Cavia porcellus Psma2 Proteasome subunit alpha type

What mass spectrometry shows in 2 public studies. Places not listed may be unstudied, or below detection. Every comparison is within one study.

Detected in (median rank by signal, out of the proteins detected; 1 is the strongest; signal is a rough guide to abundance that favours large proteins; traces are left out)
• cochlea; no. 520 of 1300 (1 study)
• retina; no. 1400 of 6600 (1 study)
• choroid; no. 1700 of 6700 (1 study)
• sclera; no. 1800 of 6100 (1 study)